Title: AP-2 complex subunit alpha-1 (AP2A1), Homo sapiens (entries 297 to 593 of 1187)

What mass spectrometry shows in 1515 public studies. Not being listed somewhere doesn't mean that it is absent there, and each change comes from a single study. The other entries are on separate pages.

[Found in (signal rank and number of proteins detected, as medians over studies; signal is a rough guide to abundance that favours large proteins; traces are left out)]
* HBEC3-KT cells; rank 630 of 4600 (1 study)
* K562 cells; rank 710 of 5900 (24 studies, middle half 560 to 930)
* kidney endothelial cells; rank 860 of 8500 (1 study)
* enteroids; rank 740 of 6300 (1 study)
* RERF-LC-KJ cells; rank 540 of 3300 (1 study)
* brainstem; rank 590 of 4000 (1 study)
* mammary epithelial and breast cancer cell lines; rank 620 of 4300 (1 study)
* low-grade serous ovarian cancer cells; rank 550 of 3400 (1 study)
* 1321N1 cells; rank 980 of 11000 (1 study)
* Ewing sarcoma cells; rank 800 of 7300 (1 study)
* cultured cancer cells; rank 860 of 8300 (1 study)
* LX-2 cells; rank 800 of 7300 (2 studies, 380 to 1200)
* HUVEC-CS cells; rank 730 of 5900 (1 study)
* MDA-MB-231 cells; rank 610 of 4200 (39 studies, middle half 440 to 870)
* intestinal epithelial cell monolayers; rank 700 of 5500 (1 study)
* SU.86.86 cells; rank 850 of 7900 (1 study)
* fibroblastic foci; rank 430 of 2000 (2 studies, 230 to 630)
* peripheral blood mononuclear cells; rank 740 of 5900 (5 studies, 290 to 1600)
* adipose-derived stem cells; rank 530 of 3100 (1 study)
* iPSC-derived cardiac cells; rank 800 of 6800 (1 study)
* C-28/I2 cells; rank 600 of 3800 (1 study)
* breast cell lines; rank 470 of 2300 (1 study)
* neutrophils; rank 530 of 3100 (4 studies, 400 to 1100)
* naive pluripotent stem cells; rank 630 of 4300 (1 study)
* epithelial cells; rank 520 of 2900 (1 study)
* pluripotent stem cells; rank 730 of 5600 (1 study)
* SD-1 cells; rank 740 of 5700 (1 study)
* ERα-CALUX cells; rank 670 of 4700 (1 study)
* hTERT-BJ-5ta fibroblasts; rank 470 of 2300 (1 study)
* lung tumor; rank 670 of 4700 (5 studies, 250 to 1100)
* Ewing sarcoma xenograft tumors (Homo sapiens with Mus musculus); rank 730 of 5600 (1 study)
* AGS cells; rank 710 of 5300 (3 studies, 650 to 760)
* N/TERT keratinocytes; rank 670 of 4700 (1 study)
* cartilage chondrocytes; rank 550 of 3100 (1 study)
* medulloblastoma tumor; rank 900 of 8300 (1 study)
* PANC-1 and stellate cell co-culture; rank 460 of 2200 (1 study)
* brain endothelial cells; rank 910 of 8500 (1 study)
* medulla oblongata; rank 540 of 2900 (1 study)
* LNCaP AI cells; rank 820 of 6700 (1 study)
* Mast97 cells; rank 940 of 8700 (1 study)
* HCA2 fibroblasts; rank 440 of 2000 (1 study)
* lymphoma cell lines; rank 960 of 9100 (1 study)
* medulloblastoma; rank 880 of 7700 (2 studies, 860 to 900)
* SKOV3-IP1 cells; rank 800 of 6300 (1 study)
* red blood cells; rank 280 of 800 (4 studies, 210 to 420)
* HFF cells infected with parasites (Toxoplasma gondii with Homo sapiens); rank 640 of 4000 (1 study)
* SK-MEL-147 cells; rank 900 of 8000 (1 study)
* HEL92.1.7 cells; rank 770 of 5800 (1 study)
* differentiated neural progenitor cells; rank 780 of 5900 (1 study)
* blood platelets; rank 520 of 2600 (4 studies, 170 to 670)
* iPSC-derived microglia; rank 710 of 4800 (4 studies, 370 to 890)
* MIA PaCa-2 cells; rank 740 of 5200 (12 studies, middle half 600 to 1000)
* HT-1080 cells; rank 730 of 5000 (5 studies, 500 to 1600)
* vertebra; rank 770 of 5700 (1 study)
* HFF-1 cells (Homo sapiens with Monkeypox virus); rank 560 of 3000 (1 study)
* RPTEC/TERT1 cells; rank 590 of 3300 (2 studies, 560 to 630)
* pancreatic stellate cells; rank 540 of 2800 (2 studies, 160 to 930)
* iPS cells; rank 600 of 3400 (5 studies, 400 to 830)
* BT12 cells; rank 500 of 2400 (1 study)
* cerebellar cortex; rank 350 of 1100 (2 studies, 340 to 360)
* pancreatic duct-like organoids; rank 740 of 5200 (2 studies, 650 to 840)
* KYSE-270 cells; rank 940 of 8300 (1 study)
* cardiac fibroblasts; rank 590 of 3200 (2 studies, 330 to 850)
* breast tumor; rank 670 of 4100 (7 studies, 300 to 1700)
* lung adenocarcinoma cells; rank 880 of 7100 (2 studies, 800 to 960)
* low-grade serous ovarian carcinoma cell lines; rank 770 of 5500 (1 study)
* thoracic aorta; rank 860 of 6800 (1 study)
* liver metastasis; rank 880 of 7000 (1 study)
* HMC3 cells; rank 940 of 8100 (2 studies, 840 to 1000)
* BEAS-2B cells; rank 750 of 5100 (2 studies, 480 to 1000)
* SK-N-SH cells (Homo sapiens with Severe acute respiratory syndrome coronavirus 2); rank 720 of 4600 (1 study)
* monocyte-derived macrophages; rank 650 of 3900 (10 studies, middle half 440 to 860)
* naive T cells; rank 770 of 5400 (1 study)
* 143B cells; rank 710 of 4500 (1 study)
* A1847 cells; rank 700 of 4400 (1 study)
* KG-1 cells; rank 820 of 6000 (1 study)
* OV81.2 cells; rank 900 of 7200 (1 study)
* BT-474 cells; rank 820 of 5800 (4 studies, 260 to 1300)
* NCI-H1650 cells; rank 620 of 3300 (1 study)
* skin mast cells; rank 580 of 2900 (1 study)
* nasal epithelium ALI culture; rank 710 of 4300 (1 study)
* SiHa cells; rank 410 of 1400 (1 study)
* memory T cells; rank 810 of 5500 (1 study)
* granulosa cells; rank 690 of 4000 (4 studies, 420 to 910)
* liver spheroids; rank 840 of 5900 (1 study)
* EA.hy926 cells; rank 970 of 7900 (2 studies, 740 to 1200)
* bone marrow mesenchymal progenitor cells; rank 640 of 3500 (1 study)
* nasal epithelium ALI culture (Homo sapiens with Severe acute respiratory syndrome coronavirus 2); rank 720 of 4300 (1 study)
* induced regulatory T cells; rank 640 of 3500 (1 study)
* iPSC-derived cardiomyocytes; rank 740 of 4600 (8 studies, middle half 650 to 860)
* U1 cells (Homo sapiens with Human immunodeficiency virus 1); rank 880 of 6400 (1 study)
* blood neutrophils; rank 680 of 3800 (9 studies, middle half 510 to 760)
* GAMG cells; rank 920 of 7000 (2 studies, 740 to 1100)
* MCF7 cells; rank 710 of 4200 (37 studies, middle half 490 to 930)
* activated CD4+ T cells; rank 650 of 3400 (1 study)
* OCI-AML3 cells; rank 730 of 4300 (3 studies, 410 to 850)
* Calu-3 cells; rank 950 of 7400 (2 studies, 680 to 1200)
* SCaBER cells; rank 810 of 5400 (1 study)
* BLM cells; rank 970 of 7700 (1 study)
* UPMD2 cells; rank 620 of 3200 (1 study)
* anterior lens capsule; rank 820 of 5500 (1 study)
* THP-1 macrophages; rank 770 of 4800 (9 studies, middle half 590 to 920)
* AC16 cells (Homo sapiens with Severe acute respiratory syndrome coronavirus 2); rank 740 of 4400 (1 study)
* breast; rank 730 of 4200 (4 studies, 530 to 1000)
* A431/CCKBR cells; rank 660 of 3500 (1 study)
* urinary bladder; rank 620 of 3100 (2 studies, 350 to 890)
* MAST109 cells; rank 1000 of 8700 (1 study)
* HL-60 cells; rank 760 of 4600 (6 studies, 330 to 1300)
* colorectal tumor; rank 720 of 4000 (5 studies, 350 to 1000)
* sonicate fluid; rank 590 of 2700 (1 study)
* MDA-MB-435 cells; rank 510 of 2000 (1 study)
* OE19 cells; rank 640 of 3200 (1 study)
* 92-1 cells; rank 620 of 2900 (1 study)
* 1411H cells; rank 520 of 2100 (1 study)
* PL-21 cells; rank 860 of 5700 (1 study)
* HCT116 cells; rank 830 of 5300 (33 studies, middle half 650 to 950)
* Ishikawa cells; rank 830 of 5400 (2 studies, 620 to 1000)
* pancreatic tumor stroma; rank 500 of 1900 (1 study)
* glioblastoma stem cells; rank 620 of 2900 (2 studies, 580 to 650)
* intestine; rank 580 of 2600 (1 study)
* SIG-M5 cells; rank 880 of 5800 (1 study)
* differentiated neurons; rank 650 of 3200 (1 study)
* T47D cells; rank 750 of 4300 (8 studies, middle half 530 to 960)
* honeycomb cyst airway; rank 690 of 3500 (1 study)
* low-density neutrophils; rank 660 of 3200 (1 study)
* A549 cells; rank 910 of 6200 (31 studies, middle half 620 to 1200)
* RH36 cells; rank 760 of 4300 (1 study)
* mature monocyte-derived dendritic cells; rank 720 of 3800 (1 study)
* colon mucosa; rank 710 of 3700 (4 studies, 580 to 860)
* monocyte-derived mature dendritic cells; rank 730 of 3900 (1 study)
* circulating osteoprogenitor cells; rank 620 of 2900 (1 study)
* colon organoids; rank 860 of 5400 (2 studies, 600 to 1100)
* Huh7 cells (Homo sapiens with SARS coronavirus); rank 950 of 6500 (1 study)
* skin tumor; rank 950 of 6500 (1 study)
* OCI-AML5 cells; rank 910 of 5900 (1 study)
* Kasumi-1 cells; rank 790 of 4500 (3 studies, 380 to 910)
* carotid atherosclerotic plaque; rank 650 of 3000 (2 studies, 550 to 760)
* A375R cells; rank 890 of 5600 (1 study)
* Panc-1 cells; rank 890 of 5600 (8 studies, middle half 710 to 1100)
* MD55A3 cells; rank 1000 of 7700 (1 study)
* bone marrow plasma cells; rank 840 of 4900 (2 studies, 480 to 1200)
* 293T cells (Homo sapiens with Severe acute respiratory syndrome coronavirus 2); rank 1000 of 7600 (1 study)
* NB4 cells; rank 840 of 4900 (2 studies, 780 to 900)
* ML-2 cells; rank 920 of 5800 (1 study)
* HEL cells; rank 890 of 5500 (1 study)
* NCI-H1975 cells; rank 890 of 5500 (2 studies, 720 to 1100)
* CD8+ CAR-T cells; rank 960 of 6400 (1 study)
* ME-1 cells; rank 920 of 5800 (1 study)
* A375 cells; rank 920 of 5800 (15 studies, middle half 770 to 1100)
* H1792 cells; rank 650 of 2900 (1 study)
* Caki-2 cells; rank 690 of 3300 (1 study)
* A2780 cells; rank 950 of 6100 (4 studies, 660 to 1300)
* adipose tissue mast cells; rank 660 of 3000 (1 study)
* T-REx-293 cells; rank 1000 of 7100 (2 studies, 910 to 1100)
* 451Lu cells; rank 760 of 4000 (1 study)
* T-ALL cells; rank 1000 of 7500 (1 study)
* skull; rank 790 of 4200 (2 studies, 670 to 900)
* melanoma; rank 1000 of 7300 (3 studies, 390 to 1100)
* QH cells; rank 730 of 3500 (1 study)
* T24 cells; rank 930 of 5700 (3 studies, 630 to 940)
* MOLM-13 cells; rank 850 of 4800 (4 studies, 660 to 1200)
* CD4+CCR6+ T cells; rank 860 of 5000 (1 study)
* CHLA-266 cells; rank 640 of 2700 (1 study)
* MNT-1 cells; rank 940 of 5800 (2 studies, 850 to 1000)
* AsPC-1 cells; rank 780 of 4000 (3 studies, 550 to 1500)
* A549 cells (Homo sapiens with Severe acute respiratory syndrome coronavirus 2); rank 790 of 4100 (4 studies, 410 to 1000)
* THP-1 cells (Homo sapiens with Semliki Forest virus); rank 870 of 4900 (1 study)
* RS4;11 cells; rank 950 of 5800 (1 study)
* H441 cells; rank 1100 of 7600 (3 studies, 890 to 1100)
* colon; rank 820 of 4300 (9 studies, middle half 660 to 900)
* monocyte-derived mature dendritic cells (Homo sapiens with Human alphaherpesvirus 1); rank 780 of 3900 (1 study)
* myoblasts; rank 640 of 2700 (2 studies, 440 to 850)
* monocyte-derived mature dendritic cells (Homo sapiens with Human alphaherpesvirus 2); rank 770 of 3900 (1 study)
* MFM223 and MDA-MB-231 cells; rank 1000 of 6900 (1 study)
* glomeruli; rank 500 of 1600 (3 studies, 320 to 740)
* microglia; rank 1100 of 7200 (1 study)
* skin; rank 700 of 3200 (10 studies, middle half 490 to 860)
* infected red blood cells (Plasmodium falciparum with Homo sapiens); rank 550 of 1900 (1 study)
* transplanted colon organoids; rank 860 of 4700 (1 study)
* KCNR cells; rank 1200 of 8700 (1 study)
* testicular peritubular cells; rank 640 of 2600 (2 studies, 550 to 720)
* NB1 cells; rank 1200 of 8300 (2 studies, 1100 to 1200)
* cerebral thrombus; rank 290 of 530 (1 study)
* striatum; rank 370 of 840 (1 study)
* intervertebral disc; rank 470 of 1400 (1 study)
* thyroid gland; rank 820 of 4100 (2 studies, 560 to 1100)
* neuroepithelial stem cells; rank 720 of 3200 (1 study)
* mature monocyte-derived dendritic cells (Homo sapiens with human herpesvirus 1); rank 780 of 3800 (1 study)
* HT-29 cells; rank 1100 of 7100 (6 studies, 460 to 1900)
* Huh7 cells; rank 1100 of 7000 (12 studies, middle half 850 to 1400)
* bronchial epithelial cells (Homo sapiens with Severe acute respiratory syndrome-related coronavirus); rank 940 of 5400 (1 study)
* patient-derived glioblastoma cells; rank 820 of 4100 (1 study)
* 293T cells; rank 940 of 5400 (2 studies, 860 to 1000)
* prostate cancer cells; rank 860 of 4500 (4 studies, 460 to 1500)
* sperm; rank 820 of 4000 (7 studies, 300 to 1400)
* intervertebral disc (Homo sapiens with Mycobacterium tuberculosis); rank 480 of 1400 (1 study)
* EGI-1 cells; rank 980 of 5800 (1 study)
* U937 cells; rank 940 of 5400 (6 studies, 580 to 1800)
* mature monocyte-derived dendritic cells (Homo sapiens with human herpesvirus 2); rank 800 of 3800 (1 study)
* SW480 cells; rank 1100 of 6700 (8 studies, middle half 850 to 1200)
* adrenal medulla; rank 640 of 2400 (1 study)
* ReN-derived astrocytes; rank 630 of 2300 (1 study)
* CD34+ bone marrow cells; rank 830 of 4100 (1 study)
* NCI-H838 cells; rank 730 of 3100 (1 study)
* SK-N-SH cells; rank 750 of 3300 (1 study)
* neural stem cells; rank 1200 of 8400 (2 studies, 830 to 1600)
* monocytes (Homo sapiens with Zika virus); rank 700 of 2800 (1 study)
* kidney cortex; rank 900 of 4600 (2 studies, 820 to 980)
* OCI-AML2 cells; rank 950 of 5200 (2 studies, 770 to 1100)
* SK-N-SH cells (Homo sapiens with Japanese encephalitis virus); rank 740 of 3200 (1 study)
* pancreatic stroma; rank 590 of 2000 (1 study)
* pancreatic tumor epithelium; rank 750 of 3200 (1 study)
* inner limiting membrane; rank 340 of 670 (1 study)
* NCI-H2030 cells; rank 1000 of 5600 (2 studies, 880 to 1100)
* JHOC-5 cells; rank 1100 of 6900 (2 studies, 910 to 1300)
* OE33 cells; rank 900 of 4600 (2 studies, 500 to 1300)
* sputum; rank 680 of 2600 (1 study)
* Huh1 cells; rank 1000 of 5900 (2 studies, 500 to 1500)
* AML blasts; rank 1000 of 5800 (2 studies, 650 to 1400)
* A431 cells; rank 1100 of 6200 (4 studies, 610 to 1100)
* SK-BR-3 cells; rank 1000 of 5600 (3 studies, 270 to 1200)
* metastatic tumor; rank 610 of 2100 (1 study)
* HPAC cells; rank 660 of 2400 (3 studies, 350 to 720)
* LS174T cells; rank 930 of 4700 (2 studies, 760 to 1100)
* SKM-1 cells; rank 1100 of 6000 (1 study)
* hCMEC/D3 cells; rank 1000 of 5500 (2 studies, 980 to 1000)
* peripheral blood leukocytes; rank 870 of 4100 (1 study)
* HEK293 Flp-In cells; rank 1300 of 8400 (1 study)
* neural stem cell spheroids; rank 710 of 2600 (1 study)
* SCC-25 cells; rank 780 of 3300 (1 study)
* epidermal keratinocytes; rank 750 of 2900 (3 studies, 450 to 1300)
* intrahepatic cholangiocarcinoma cell lines; rank 710 of 2700 (1 study)
* pancreas; rank 930 of 4500 (5 studies, 860 to 2100)
* jejunal enteroids; rank 1100 of 6700 (1 study)
* oral squamous cell carcinoma; rank 940 of 4600 (1 study)
* colon goblet cells; rank 1100 of 6800 (1 study)
* SH-SY5Y cells; rank 1200 of 7500 (13 studies, middle half 890 to 1500)
* Huh7 cells (Homo sapiens with Severe acute respiratory syndrome coronavirus 2); rank 1100 of 5900 (2 studies, 860 to 1300)
* BT40 cells; rank 950 of 4600 (1 study)
* ChiPS4 cells; rank 860 of 3900 (1 study)
* HAP1 cells; rank 1200 of 7000 (11 studies, middle half 950 to 1300)
* Caco-2 cells; rank 1000 of 5200 (5 studies, 660 to 1700)
* SCC61 cells; rank 800 of 3300 (1 study)
* right atrium; rank 1000 of 5200 (2 studies, 900 to 1100)
* trigeminal ganglion; rank 670 of 2300 (1 study)
* SK-HEP-1 cells; rank 840 of 3600 (1 study)
* endometrial stromal cells; rank 500 of 1300 (1 study)
* LPS141 cells; rank 1100 of 6600 (1 study)
* epidermis of skin equivalent; rank 850 of 3700 (1 study)
* MCF10A cells; rank 940 of 4500 (10 studies, middle half 740 to 1300)
* Flp-In T-REx 293 cells; rank 1300 of 8300 (1 study)
* Huh7 cells (Homo sapiens with MERS coronavirus); rank 1200 of 6900 (1 study)
* DAOY cells; rank 1100 of 5900 (2 studies, 840 to 1300)
* lung microvascular endothelial cells; rank 960 of 4600 (1 study)
* iPSC-derived midbrain dopaminergic neurons; rank 1200 of 6800 (2 studies, 800 to 1500)
* ileum; rank 840 of 3500 (1 study)
* alveoli; rank 530 of 1400 (1 study)
* THP-1 cells; rank 950 of 4400 (20 studies, middle half 740 to 1100)
* SK-N-SH cells (Homo sapiens with West Nile virus); rank 800 of 3200 (1 study)
* A549-ACE2 cells; rank 1100 of 5700 (3 studies, 930 to 1500)
* jejunal mucosa; rank 1100 of 6400 (1 study)
* pluripotent stem cell-derived neurons; rank 910 of 4100 (1 study)
* KURAMOCHI cells; rank 1000 of 5100 (1 study)
* cardiac organoids; rank 1000 of 5200 (2 studies, 940 to 1100)
* LP-1 cells; rank 1300 of 8100 (1 study)
* bronchoalveolar lavage fluid; rank 980 of 4600 (1 study)
* temporal artery; rank 930 of 4200 (1 study)
* PLB-985 cells; rank 1100 of 5900 (1 study)
* intestinal organoid monolayers (Homo sapiens with microbial community); rank 1100 of 6300 (1 study)
* coronary artery endothelial cells; rank 900 of 3900 (4 studies, 360 to 1300)
* liver; rank 980 of 4700 (21 studies, middle half 700 to 1300)
* jejunal enterocytes; rank 1100 of 6200 (1 study)
* HepG2 cells; rank 1100 of 6000 (20 studies, middle half 820 to 1500)
* bronchial epithelial cells (Homo sapiens with Severe acute respiratory syndrome coronavirus 2); rank 1100 of 5400 (1 study)
* DLD-1 cells; rank 900 of 3800 (9 studies, middle half 750 to 950)
* neural progenitor cells; rank 1200 of 6500 (4 studies, 1000 to 1900)
* PC-3 and PC-3M cells; rank 750 of 2600 (1 study)
* Huh-7 Lunet cells; rank 760 of 2700 (1 study)
* iPSC-derived macrophages; rank 990 of 4500 (4 studies, 750 to 1300)
* hematopoietic stem cells; rank 870 of 3500 (1 study)
* umbilical vein endothelial cells; rank 950 of 4100 (6 studies, 680 to 1100)
* dermis; rank 740 of 2500 (2 studies, 530 to 950)
* brainstem organoids; rank 810 of 3000 (1 study)
* cytotrophoblast progenitor cells; rank 800 of 2900 (1 study)
* lung; rank 860 of 3400 (9 studies, middle half 650 to 1100)
* small airway; rank 760 of 2600 (1 study)
* A549-ACE2 cells (Homo sapiens with Severe acute respiratory syndrome coronavirus 2); rank 1100 of 5700 (3 studies, 990 to 1500)
* skin organoid epidermis; rank 1300 of 7100 (1 study)
* keratinocytes; rank 960 of 4100 (6 studies, 470 to 2100)
* SK-OV-3 cells; rank 990 of 4400 (4 studies, 560 to 1800)
* OPM-2 cells; rank 1400 of 8100 (1 study)
* femoral artery; rank 910 of 3600 (1 study)
* prostate tumor orthograft (Homo sapiens with Mus musculus); rank 820 of 3000 (1 study)
* OSU-CLL cells; rank 440 of 840 (1 study)
* HPAF-II cells; rank 790 of 2700 (3 studies, 620 to 980)
* HaCaT cells; rank 860 of 3200 (8 studies, middle half 730 to 930)
* heart left ventricle; rank 990 of 4300 (4 studies, 800 to 1500)